dut (Deoxyuridine 5'-triphosphate nucleotidohydrolase), Pseudomonas aeruginosa

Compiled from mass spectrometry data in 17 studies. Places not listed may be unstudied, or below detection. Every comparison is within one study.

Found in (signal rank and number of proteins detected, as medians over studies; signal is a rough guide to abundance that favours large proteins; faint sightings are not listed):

• pellicle biofilm | rank 420 of 1800 (1 study)
• cultured cells | rank 1100 of 2700 (15 studies, middle half 800 to 1700)
• intracellular in epithelial cells (Pseudomonas aeruginosa with Homo sapiens) | rank 1400 of 4200 (1 study)
• cultured cells (Pseudomonas aeruginosa with Pseudomonas phage phiKZ) | rank 1900 of 3300 (1 study)

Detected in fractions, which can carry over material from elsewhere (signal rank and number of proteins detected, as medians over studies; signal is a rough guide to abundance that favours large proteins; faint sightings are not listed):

• cultured cells, soluble fraction | rank 500 of 2200 (1 study)

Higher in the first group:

• oxaborole-resistant mutant 5 vs wild type — Pseudomonas aeruginosa cultured in LB medium to early stationary phase — quantified only in Mutant 5 (n=4)
• oxaborole-resistant mutant 7 vs wild type — Pseudomonas aeruginosa cultured in LB medium to early stationary phase — quantified only in Mutant 7 (n=4)
• oxaborole-resistant mutant 10 vs wild type — Pseudomonas aeruginosa cultured in LB medium to early stationary phase — quantified only in Mutant 10 (n=4)
• oxaborole-resistant mutant 11 vs wild type — Pseudomonas aeruginosa cultured in LB medium to early stationary phase — quantified only in Mutant 11 (n=4)
• nutrient-replete growth vs 48 h nitrogen starvation — Pseudomonas aeruginosa UCBPP-PA14 cells in MOPS minimal medium — 5.7x (n=4)

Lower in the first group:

• carbenicillin (4 h) vs untreated 4 h control — Pseudomonas aeruginosa clinical isolate LESB58 grown in cation-adjusted Mueller-Hinton broth — 1.5x (n=4)